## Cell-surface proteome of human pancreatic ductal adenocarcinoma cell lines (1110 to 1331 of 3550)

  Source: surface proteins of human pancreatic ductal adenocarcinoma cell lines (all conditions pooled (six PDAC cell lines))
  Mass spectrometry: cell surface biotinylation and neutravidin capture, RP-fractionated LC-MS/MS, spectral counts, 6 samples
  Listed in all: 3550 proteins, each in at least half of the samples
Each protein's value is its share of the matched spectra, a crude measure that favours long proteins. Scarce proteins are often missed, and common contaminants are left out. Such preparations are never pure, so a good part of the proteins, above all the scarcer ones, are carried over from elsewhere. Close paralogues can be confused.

  PTPN1 Tyrosine-protein phosphatase non-receptor type 1 [P18031]; 130 ppm, annotated in: endoplasmic reticulum
  IKBIP Inhibitor of nuclear factor kappa-B kinase-interacting protein [Q70UQ0]; 130 ppm, annotated in: endoplasmic reticulum
  TOR1AIP2 Torsin-1A-interacting protein 2 [Q8NFQ8]; 130 ppm, annotated in: endoplasmic reticulum and nucleus
  LIMS1 LIM and senescent cell antigen-like-containing domain protein 1 [P48059]; 130 ppm, annotated in: cell junction and focal adhesion
  DDAH1 N(G),N(G)-dimethylarginine dimethylaminohydrolase 1 [O94760]; 130 ppm, found in 5 of 6
  LIPA Lysosomal acid lipase/cholesteryl ester hydrolase [P38571]; 130 ppm, annotated in: lysosome
  SPTLC1 Serine palmitoyltransferase 1 [O15269]; 130 ppm, annotated in: endoplasmic reticulum
  COTL1 Coactosin-like protein [Q14019]; 130 ppm, annotated in: cytoplasm and cytoskeleton
  RPL18A Large ribosomal subunit protein eL20 [Q02543]; 130 ppm, annotated in: cytoplasm
  RAB27B Ras-related protein Rab-27B [O00194]; 130 ppm, annotated in: membrane and late endosome
  H1-0 Histone H1.0 [P07305]; 130 ppm, found in 5 of 6, annotated in: nucleus and chromosome
  PSMC2 26S proteasome regulatory subunit 7 [P35998]; 130 ppm, annotated in: cytoplasm
  NAP1L4 Nucleosome assembly protein 1-like 4 [Q99733]; 130 ppm, annotated in: nucleus and cytoplasm
  SDF2L1 Stromal cell-derived factor 2-like protein 1 [Q9HCN8]; 130 ppm, annotated in: endoplasmic reticulum
  MYO6 Unconventional myosin-VI [Q9UM54]; 130 ppm, annotated in: Golgi and nucleus
  USP14 Ubiquitin carboxyl-terminal hydrolase 14 [P54578]; 130 ppm, annotated in: cytoplasm and cell membrane
  MRPL40 Large ribosomal subunit protein mL40 [Q9NQ50]; 130 ppm, annotated in: mitochondrion
  KGD4 Alpha-ketoglutarate dehydrogenase component 4 [P82909]; 130 ppm, annotated in: mitochondrion
  SMARCC2 SWI/SNF complex subunit SMARCC2 [Q8TAQ2]; 130 ppm, found in 4 of 6, annotated in: nucleus
  MARCKSL1 MARCKS-related protein [P49006]; 130 ppm, found in 5 of 6, annotated in: cytoplasm and cytoskeleton
  LSM2 U6 snRNA-associated Sm-like protein LSm2 [Q9Y333]; 130 ppm, annotated in: nucleus
  SUN2 SUN domain-containing protein 2 [Q9UH99]; 130 ppm, annotated in: nucleus and endosome membrane
  STAG2 Cohesin subunit SA-2 [Q8N3U4]; 130 ppm, found in 5 of 6, annotated in: nucleus and chromosome
  PDCD6 Programmed cell death protein 6 [O75340]; 130 ppm, annotated in: endoplasmic reticulum and cytoplasmic vesicle
  SEPTIN6 Septin-6 [Q14141]; 130 ppm, found in 5 of 6, annotated in: cytoplasm and cytoskeleton
  PRKAR2A cAMP-dependent protein kinase type II-alpha regulatory subunit [P13861]; 130 ppm, annotated in: cytoplasm and cell membrane
  CDH6 Cadherin-6 [P55285]; 130 ppm, found in 3 of 6, annotated in: cell membrane
  NDUFA12 NADH dehydrogenase [ubiquinone] 1 alpha subcomplex subunit 12 [Q9UI09]; 130 ppm, annotated in: mitochondrion
  SLC7A5 Large neutral amino acids transporter small subunit 1 [Q01650]; 130 ppm, annotated in: apical cell membrane and cell membrane
  TST Thiosulfate sulfurtransferase [Q16762]; 130 ppm, annotated in: mitochondrion
  PLXNB1 Plexin-B1 [O43157]; 130 ppm, annotated in: cell membrane and secreted
  SSR4 Translocon-associated protein subunit delta [P51571]; 130 ppm, annotated in: endoplasmic reticulum
  AKR1A1 Aldo-keto reductase family 1 member A1 [P14550]; 130 ppm, annotated in: cytoplasm and cytosol
  SCAMP3 Secretory carrier-associated membrane protein 3 [O14828]; 130 ppm, annotated in: membrane
  ZNF622 Cytoplasmic 60S subunit biogenesis factor ZNF622 [Q969S3]; 130 ppm, annotated in: cytoplasm and nucleus
  UACA Uveal autoantigen with coiled-coil domains and ankyrin repeats [Q9BZF9]; 130 ppm, annotated in: nucleus and cytoplasm
  NAPA Alpha-soluble NSF attachment protein [P54920]; 130 ppm, annotated in: cell membrane
  PGLS 6-phosphogluconolactonase [O95336]; 130 ppm, annotated in: cytoplasm
  RABGAP1 Rab GTPase-activating protein 1 [Q9Y3P9]; 130 ppm, annotated in: cytoplasm and cytosol
  CPOX Oxygen-dependent coproporphyrinogen-III oxidase, mitochondrial [P36551]; 130 ppm, annotated in: mitochondrion
  CNN2 Calponin-2 [Q99439]; 130 ppm
  YBX3 Y-box-binding protein 3 [P16989]; 130 ppm, found in 5 of 6, annotated in: cytoplasm and nucleus
  PSMA5 Proteasome subunit alpha type-5 [P28066]; 130 ppm, annotated in: cytoplasm and nucleus
  RAD23B UV excision repair protein RAD23 homolog B [P54727]; 130 ppm, annotated in: nucleus and cytoplasm
  MBNL1 Muscleblind-like protein 1 [Q9NR56]; 130 ppm, annotated in: nucleus and cytoplasm
  STAT3 Signal transducer and activator of transcription 3 [P40763]; 130 ppm, annotated in: cytoplasm and nucleus
  SEC61B Protein transport protein Sec61 subunit beta [P60468]; 130 ppm, annotated in: endoplasmic reticulum
  MYDGF Myeloid-derived growth factor [Q969H8]; 130 ppm, annotated in: secreted and endoplasmic reticulum
  SPAG9 C-Jun-amino-terminal kinase-interacting protein 4 [O60271]; 130 ppm, found in 5 of 6, annotated in: cytoplasm and perinuclear region
  PELP1 Proline-, glutamic acid- and leucine-rich protein 1 [Q8IZL8]; 130 ppm, annotated in: nucleus and nucleolus
  NDUFS1 NADH-ubiquinone oxidoreductase 75 kDa subunit, mitochondrial [P28331]; 130 ppm, annotated in: mitochondrion
  BLVRA Biliverdin reductase A [P53004]; 130 ppm, annotated in: cytoplasm and cytosol
  PSMB5 Proteasome subunit beta type-5 [P28074]; 130 ppm, annotated in: cytoplasm and nucleus
  ACOT7 Cytosolic acyl coenzyme A thioester hydrolase [O00154]; 130 ppm, annotated in: cytoplasm and cytosol
  SLC44A1 Choline transporter-like protein 1 [Q8WWI5]; 130 ppm, annotated in: cell membrane and mitochondrion
  OCIAD2 OCIA domain-containing protein 2 [Q56VL3]; 130 ppm, annotated in: endosome and mitochondrion
  SRP19 Signal recognition particle 19 kDa protein [P09132]; 130 ppm, annotated in: cytoplasm and nucleus
  FEN1 Flap endonuclease 1 [P39748]; 130 ppm, annotated in: nucleus and nucleolus
  POLR1G DNA-directed RNA polymerase I subunit RPA34 [O15446]; 130 ppm, annotated in: nucleus and nucleolus
  PSMD3 26S proteasome non-ATPase regulatory subunit 3 [O43242]; 130 ppm
  EIF3J Eukaryotic translation initiation factor 3 subunit J [O75822]; 130 ppm, annotated in: cytoplasm
  SNW1 SNW domain-containing protein 1 [Q13573]; 120 ppm, annotated in: nucleus
  CNPY3 Protein canopy homolog 3 [Q9BT09]; 120 ppm, annotated in: endoplasmic reticulum
  SYMPK Symplekin [Q92797]; 120 ppm, annotated in: cytoplasm and cytoskeleton
  TAP1 Antigen peptide transporter 1 [Q03518]; 120 ppm, annotated in: endoplasmic reticulum
  PSMB7 Proteasome subunit beta type-7 [Q99436]; 120 ppm, found in 5 of 6, annotated in: cytoplasm and nucleus
  AP2A2 AP-2 complex subunit alpha-2 [O94973]; 120 ppm, annotated in: cell membrane and membrane
  IFITM1 Interferon-induced transmembrane protein 1 [P13164]; 120 ppm, annotated in: cell membrane and lysosome
  TECR Very-long-chain enoyl-CoA reductase [Q9NZ01]; 120 ppm, found in 5 of 6, annotated in: endoplasmic reticulum
  FCGBP IgGFc-binding protein [Q9Y6R7]; 120 ppm, found in 5 of 6, annotated in: secreted
  CAVIN2 Caveolae-associated protein 2 [O95810]; 120 ppm, found in 5 of 6, annotated in: cytoplasm and cytosol
  NDUFA8 NADH dehydrogenase [ubiquinone] 1 alpha subcomplex subunit 8 [P51970]; 120 ppm, annotated in: mitochondrion
  NUP93 Nuclear pore complex protein Nup93 [Q8N1F7]; 120 ppm, annotated in: nucleus and nuclear pore complex
  UBXN1 UBX domain-containing protein 1 [Q04323]; 120 ppm, annotated in: cytoplasm
  CD74 HLA class II histocompatibility antigen gamma chain [P04233]; 120 ppm, found in 3 of 6, annotated in: cell membrane and endoplasmic reticulum
  RUVBL2 RuvB-like 2 [Q9Y230]; 120 ppm, found in 5 of 6, annotated in: nucleus and nucleoplasm
  PSMD14 26S proteasome non-ATPase regulatory subunit 14 [O00487]; 120 ppm
  H1-10 Histone H1.10 [Q92522]; 120 ppm, annotated in: nucleus and chromosome
  GBE1 1,4-alpha-glucan-branching enzyme [Q04446]; 120 ppm
  NMT1 Glycylpeptide N-tetradecanoyltransferase 1 [P30419]; 120 ppm, annotated in: cytoplasm and cytosol
  GPRC5A Retinoic acid-induced protein 3 [Q8NFJ5]; 120 ppm, annotated in: cell membrane and cytoplasmic vesicle membrane
  MRPL24 Large ribosomal subunit protein uL24m [Q96A35]; 120 ppm, annotated in: mitochondrion
  NDUFV3 NADH dehydrogenase [ubiquinone] flavoprotein 3, mitochondrial [P56181]; 120 ppm, found in 5 of 6, annotated in: mitochondrion
  ARPC5 Actin-related protein 2/3 complex subunit 5 [O15511]; 120 ppm, annotated in: cytoplasm and cytoskeleton
  ARL6IP5 PRA1 family protein 3 [O75915]; 120 ppm, annotated in: endoplasmic reticulum and cell membrane
  PTX3 Pentraxin-related protein PTX3 [P26022]; 120 ppm, found in 5 of 6, annotated in: secreted
  SRP14 Signal recognition particle 14 kDa protein [P37108]; 120 ppm, annotated in: cytoplasm
  UFL1 E3 UFM1-protein ligase 1 [O94874]; 120 ppm, annotated in: endoplasmic reticulum and cytoplasm
  STX12 Syntaxin-12 [Q86Y82]; 120 ppm, annotated in: endosome membrane and Golgi
  EIF4H Eukaryotic translation initiation factor 4H [Q15056]; 120 ppm, annotated in: cytoplasm and perinuclear region
  ALDH1B1 Aldehyde dehydrogenase X, mitochondrial [P30837]; 120 ppm, annotated in: mitochondrion
  AKR1C2 Aldo-keto reductase family 1 member C2 [P52895]; 120 ppm, found in 3 of 6, annotated in: cytoplasm and cytosol
  PPP1R18 Phostensin [Q6NYC8]; 120 ppm, annotated in: cytoplasm and cytoskeleton
  PPP1R8 Nuclear inhibitor of protein phosphatase 1 [Q12972]; 120 ppm, annotated in: nucleus and cytoplasm
  USP7 Ubiquitin carboxyl-terminal hydrolase 7 [Q93009]; 120 ppm, annotated in: nucleus and cytoplasm
  MSLN Mesothelin [Q13421]; 120 ppm, found in 5 of 6, annotated in: cell membrane and Golgi
  PSMB6 Proteasome subunit beta type-6 [P28072]; 120 ppm, annotated in: cytoplasm and nucleus
  PSME3 Proteasome activator complex subunit 3 [P61289]; 120 ppm, annotated in: nucleus and cytoplasm
  SCAMP1 Secretory carrier-associated membrane protein 1 [O15126]; 120 ppm, annotated in: Golgi and recycling endosome membrane
  DHCR24 Delta(24)-sterol reductase [Q15392]; 120 ppm, annotated in: endoplasmic reticulum and Golgi
  ANO6 Anoctamin-6 [Q4KMQ2]; 120 ppm, annotated in: cell membrane
  MRPS27 Small ribosomal subunit protein mS27 [Q92552]; 120 ppm, annotated in: cytoplasm and mitochondrion
  GSR Glutathione reductase, mitochondrial [P00390]; 120 ppm, annotated in: mitochondrion and cytoplasm
  NNMT Nicotinamide N-methyltransferase [P40261]; 120 ppm, found in 5 of 6, annotated in: cytoplasm
  RAE1 mRNA export factor RAE1 [P78406]; 120 ppm, annotated in: cytoplasm and nucleus
  ZC3H4 Zinc finger CCCH domain-containing protein 4 [Q9UPT8]; 120 ppm, annotated in: chromosome
  CKMT1A Creatine kinase U-type, mitochondrial [P12532]; 120 ppm, found in 5 of 6, annotated in: mitochondrion
  EIF3CL Eukaryotic translation initiation factor 3 subunit C-like protein [B5ME19]; 120 ppm, annotated in: cytoplasm
  EPS8 Epidermal growth factor receptor kinase substrate 8 [Q12929]; 120 ppm, annotated in: cytoplasm and cell cortex
  CAT Catalase [P04040]; 120 ppm, annotated in: peroxisome
  COPG2 Coatomer subunit gamma-2 [Q9UBF2]; 120 ppm, annotated in: cytoplasm and cytosol
  MAPRE1 Microtubule-associated protein RP/EB family member 1 [Q15691]; 120 ppm, annotated in: cytoplasm and cytoskeleton
  MGMT Methylated-DNA--protein-cysteine methyltransferase [P16455]; 120 ppm, found in 5 of 6, annotated in: nucleus
  GOLGA5 Golgin subfamily A member 5 [Q8TBA6]; 120 ppm, annotated in: Golgi
  SRSF2 Serine/arginine-rich splicing factor 2 [Q01130]; 120 ppm, annotated in: nucleus and nucleoplasm
  EWSR1 RNA-binding protein EWS [Q01844]; 120 ppm, annotated in: nucleus and cytoplasm
  DDX42 ATP-dependent RNA helicase DDX42 [Q86XP3]; 120 ppm, annotated in: cytoplasm and nucleus
  AGL Glycogen debranching enzyme [P35573]; 120 ppm, annotated in: cytoplasm
  DNM1L Dynamin-1-like protein [O00429]; 120 ppm, annotated in: cytoplasm and cytosol
  NUP153 Nuclear pore complex protein Nup153 [P49790]; 120 ppm, annotated in: nucleus and nuclear pore complex
  VNN1 Pantetheinase [O95497]; 120 ppm, found in 4 of 6, annotated in: cell membrane
  SYPL1 Synaptophysin-like protein 1 [Q16563]; 120 ppm, annotated in: cytoplasmic vesicle membrane and melanosome
  TBCE Tubulin-specific chaperone E [Q15813]; 120 ppm, annotated in: cytoplasm and cytoskeleton
  IGSF8 Immunoglobulin superfamily member 8 [Q969P0]; 120 ppm, annotated in: cell membrane
  ARHGAP18 Rho GTPase-activating protein 18 [Q8N392]; 120 ppm, annotated in: cytoplasm
  APRT Adenine phosphoribosyltransferase [P07741]; 120 ppm, annotated in: cytoplasm
  TBRG4 FAST kinase domain-containing protein 4 [Q969Z0]; 120 ppm, annotated in: mitochondrion
  PDLIM4 PDZ and LIM domain protein 4 [P50479]; 120 ppm, annotated in: cytoplasm and cytoskeleton
  GLIPR1 Glioma pathogenesis-related protein 1 [P48060]; 120 ppm, annotated in: membrane
  STMN1 Stathmin [P16949]; 120 ppm, found in 4 of 6, annotated in: cytoplasm and cytoskeleton
  CLPTM1 Putative lipid scramblase CLPTM1 [O96005]; 120 ppm, annotated in: membrane
  GLRX Glutaredoxin-1 [P35754]; 120 ppm, annotated in: cytoplasm
  STX5 Syntaxin-5 [Q13190]; 120 ppm, annotated in: endoplasmic reticulum and Golgi
  BZW2 eIF5-mimic protein 1 [Q9Y6E2]; 120 ppm, annotated in: cytoplasm
  UBA5 Ubiquitin-like modifier-activating enzyme 5 [Q9GZZ9]; 120 ppm, found in 5 of 6, annotated in: cytoplasm and nucleus
  ZDHHC5 Palmitoyltransferase ZDHHC5 [Q9C0B5]; 120 ppm, annotated in: cell membrane and synapse
  ARFGAP1 ADP-ribosylation factor GTPase-activating protein 1 [Q8N6T3]; 120 ppm, annotated in: cytoplasm and Golgi
  GRPEL1 GrpE protein homolog 1, mitochondrial [Q9HAV7]; 120 ppm, annotated in: mitochondrion
  PSMD5 26S proteasome non-ATPase regulatory subunit 5 [Q16401]; 120 ppm
  PHLDA1 Pleckstrin homology-like domain family A member 1 [Q8WV24]; 120 ppm, annotated in: cytoplasm and cytoplasmic vesicle
  LAMP1 Lysosome-associated membrane glycoprotein 1 [P11279]; 120 ppm, annotated in: lysosome and endosome membrane
  TARDBP TAR DNA-binding protein 43 [Q13148]; 120 ppm, annotated in: nucleus and cytoplasm
  EIF1 Eukaryotic translation initiation factor 1 [P41567]; 120 ppm, annotated in: cytoplasm
  NECTIN4 Nectin-4 [Q96NY8]; 120 ppm, found in 4 of 6, annotated in: cell membrane and cell junction
  S100A13 Protein S100-A13 [Q99584]; 120 ppm, annotated in: cytoplasm and secreted
  RAB8A Ras-related protein Rab-8A [P61006]; 120 ppm, annotated in: cell membrane and Golgi
  SIRT5 NAD-dependent protein deacylase sirtuin-5, mitochondrial [Q9NXA8]; 120 ppm, annotated in: mitochondrion and cytoplasm
  CCAR2 Cell cycle and apoptosis regulator protein 2 [Q8N163]; 120 ppm, annotated in: nucleus and cytoplasm
  TGOLN2 Trans-Golgi network integral membrane protein 2 [O43493]; 120 ppm, annotated in: cell membrane and Golgi
  DPYSL3 Dihydropyrimidinase-related protein 3 [Q14195]; 110 ppm, annotated in: cytoplasm and cell projection
  LPCAT4 Lysophospholipid acyltransferase LPCAT4 [Q643R3]; 110 ppm, annotated in: endoplasmic reticulum
  TNFAIP2 Tumor necrosis factor alpha-induced protein 2 [Q03169]; 110 ppm
  RTF2 Replication termination factor 2 [Q9BY42]; 110 ppm, annotated in: chromosome
  PML Protein PML [P29590]; 110 ppm, annotated in: nucleus and nucleoplasm
  DBI Acyl-CoA-binding protein [P07108]; 110 ppm, found in 5 of 6, annotated in: endoplasmic reticulum and Golgi
  ACP6 Lysophosphatidic acid phosphatase type 6 [Q9NPH0]; 110 ppm, found in 5 of 6, annotated in: mitochondrion
  MGST3 Glutathione S-transferase 3, mitochondrial [O14880]; 110 ppm, annotated in: mitochondrion
  OXA1L Mitochondrial inner membrane protein OXA1L [Q15070]; 110 ppm, annotated in: mitochondrion
  SLC4A1AP Kanadaptin [Q9BWU0]; 110 ppm, annotated in: nucleus and cytoplasm
  ME2 NAD-dependent malic enzyme, mitochondrial [P23368]; 110 ppm, found in 5 of 6, annotated in: mitochondrion
  CMAS N-acylneuraminate cytidylyltransferase [Q8NFW8]; 110 ppm, annotated in: nucleus
  HTATIP2 Protein HTATIP2 [Q9BUP3]; 110 ppm, annotated in: cytoplasm
  PUF60 Poly(U)-binding-splicing factor PUF60 [Q9UHX1]; 110 ppm, found in 4 of 6, annotated in: nucleus
  NOTCH2 Neurogenic locus notch homolog protein 2 [Q04721]; 110 ppm, found in 5 of 6, annotated in: cell membrane and nucleus
  STEAP1 STEAP1 protein [Q9UHE8]; 110 ppm, found in 5 of 6, annotated in: endosome membrane and cell membrane
  PPIF Peptidyl-prolyl cis-trans isomerase F, mitochondrial [P30405]; 110 ppm, annotated in: mitochondrion
  PTPRJ Receptor-type tyrosine-protein phosphatase eta [Q12913]; 110 ppm, annotated in: cell membrane and cell projection
  PDAP1 28 kDa heat- and acid-stable phosphoprotein [Q13442]; 110 ppm
  CSTF3 Cleavage stimulation factor subunit 3 [Q12996]; 110 ppm, annotated in: nucleus
  RIGI Antiviral innate immune response receptor RIG-I [O95786]; 110 ppm, annotated in: cytoplasm and cell projection
  PRSS23 Serine protease 23 [O95084]; 110 ppm, found in 5 of 6, annotated in: secreted
  PGRMC2 Membrane-associated progesterone receptor component 2 [O15173]; 110 ppm, annotated in: membrane and nucleus
  ARPC3 Actin-related protein 2/3 complex subunit 3 [O15145]; 110 ppm, annotated in: cytoplasm and cytoskeleton
  TRMT10C tRNA methyltransferase 10 homolog C [Q7L0Y3]; 110 ppm, annotated in: mitochondrion
  SARG Specifically androgen-regulated gene protein [Q9BW04]; 110 ppm, found in 5 of 6, annotated in: cytoplasm
  NELFB Negative elongation factor B [Q8WX92]; 110 ppm, annotated in: nucleus
  ABLIM1 Actin-binding LIM protein 1 [O14639]; 110 ppm, found in 5 of 6, annotated in: cytoplasm and cytoskeleton
  PPP1R12A Protein phosphatase 1 regulatory subunit 12A [O14974]; 110 ppm, annotated in: cytoplasm and cytoskeleton
  CHMP4B Charged multivesicular body protein 4b [Q9H444]; 110 ppm, annotated in: cytoplasm and cytosol
  ADAR Double-stranded RNA-specific adenosine deaminase [P55265]; 110 ppm, annotated in: cytoplasm and nucleus
  BAG3 BAG family molecular chaperone regulator 3 [O95817]; 110 ppm, found in 5 of 6, annotated in: nucleus and cytoplasm
  CALD1 Caldesmon [Q05682]; 110 ppm, found in 5 of 6, annotated in: cytoplasm and cytoskeleton
  TCERG1 Transcription elongation regulator 1 [O14776]; 110 ppm, annotated in: nucleus
  H2AC11 Histone H2A type 1 [P0C0S8]; 110 ppm, found in 5 of 6, annotated in: nucleus and chromosome
  PTGR1 Prostaglandin reductase 1 [Q14914]; 110 ppm, annotated in: cytoplasm
  NUP107 Nuclear pore complex protein Nup107 [P57740]; 110 ppm, annotated in: nucleus and nuclear pore complex
  PURB Transcriptional regulator protein Pur-beta [Q96QR8]; 110 ppm, annotated in: nucleus
  SMS Spermine synthase [P52788]; 110 ppm
  NDUFB10 NADH dehydrogenase [ubiquinone] 1 beta subcomplex subunit 10 [O96000]; 110 ppm, annotated in: mitochondrion
  UBXN4 UBX domain-containing protein 4 [Q92575]; 110 ppm, annotated in: endoplasmic reticulum and nucleus
  VSIR V-type immunoglobulin domain-containing suppressor of T-cell activation [Q9H7M9]; 110 ppm, found in 5 of 6, annotated in: cell membrane
  POGLUT3 Protein O-glucosyltransferase 3 [Q7Z4H8]; 110 ppm, annotated in: endoplasmic reticulum
  TWF1 Twinfilin-1 [Q12792]; 110 ppm, annotated in: cytoplasm and cytoskeleton
  DBN1 Drebrin [Q16643]; 110 ppm, annotated in: cytoplasm and cell projection
  HMGCL Hydroxymethylglutaryl-CoA lyase, mitochondrial [P35914]; 110 ppm, annotated in: mitochondrion and peroxisome
  PAFAH1B3 Platelet-activating factor acetylhydrolase IB subunit alpha1 [Q15102]; 110 ppm, annotated in: cytoplasm
  CDA Cytidine deaminase [P32320]; 110 ppm, found in 4 of 6
  PREP Prolyl endopeptidase [P48147]; 110 ppm, annotated in: cytoplasm
  GRN Progranulin [P28799]; 110 ppm, annotated in: secreted and lysosome
  MRPS26 Small ribosomal subunit protein mS26 [Q9BYN8]; 110 ppm, annotated in: mitochondrion
  RCOR1 REST corepressor 1 [Q9UKL0]; 110 ppm, annotated in: nucleus
  DDX21 Nucleolar RNA helicase 2 [Q9NR30]; 110 ppm, annotated in: nucleus and nucleolus
  POLR2L DNA-directed RNA polymerases I, II, and III subunit RPABC5 [P62875]; 110 ppm, annotated in: nucleus and nucleolus
  ACADM Medium-chain specific acyl-CoA dehydrogenase, mitochondrial [P11310]; 110 ppm, annotated in: mitochondrion
  SART1 U4/U6.U5 tri-snRNP-associated protein 1 [O43290]; 110 ppm, found in 5 of 6, annotated in: nucleus
  SF3B6 Splicing factor 3B subunit 6 [Q9Y3B4]; 110 ppm, annotated in: nucleus
  WIPF2 WAS/WASL-interacting protein family member 2 [Q8TF74]; 110 ppm, found in 5 of 6, annotated in: cytoplasm and cytoskeleton
  ERMP1 Endoplasmic reticulum metallopeptidase 1 [Q7Z2K6]; 110 ppm, annotated in: endoplasmic reticulum
  EML2 Echinoderm microtubule-associated protein-like 2 [O95834]; 110 ppm, found in 4 of 6, annotated in: cytoplasm and cytoskeleton
  ECI2 Enoyl-CoA delta isomerase 2 [O75521]; 110 ppm, annotated in: mitochondrion and peroxisome
  WASHC2A WASH complex subunit 2A [Q641Q2]; 110 ppm, found in 5 of 6, annotated in: early endosome membrane and cell membrane
  DDX3X ATP-dependent RNA helicase DDX3X [O00571]; 110 ppm, annotated in: cell membrane and nucleus
  ATP5MG ATP synthase F(0) complex subunit g, mitochondrial [O75964]; 110 ppm, annotated in: mitochondrion
  ERGIC1 Endoplasmic reticulum-Golgi intermediate compartment protein 1 [Q969X5]; 110 ppm, annotated in: endoplasmic reticulum and Golgi
  PARP4 Protein mono-ADP-ribosyltransferase PARP4 [Q9UKK3]; 110 ppm, annotated in: cytoplasm and nucleus
  CD81 CD81 antigen [P60033]; 110 ppm, annotated in: cell membrane and basolateral cell membrane
  RANBP2 E3 SUMO-protein ligase RanBP2 [P49792]; 110 ppm, found in 5 of 6, annotated in: nucleus and nuclear pore complex
  ALDH9A1 4-trimethylaminobutyraldehyde dehydrogenase [P49189]; 110 ppm, annotated in: cytoplasm and cytosol
  CDV3 Protein CDV3 homolog [Q9UKY7]; 110 ppm, found in 5 of 6, annotated in: cytoplasm
  IFITM3 Interferon-induced transmembrane protein 3 [Q01628]; 110 ppm, found in 5 of 6, annotated in: cell membrane and late endosome membrane
  HAGH Hydroxyacylglutathione hydrolase, mitochondrial [Q16775]; 110 ppm, annotated in: mitochondrion and cytoplasm
  HSD17B2 17-beta-hydroxysteroid dehydrogenase type 2 [P37059]; 110 ppm, annotated in: endoplasmic reticulum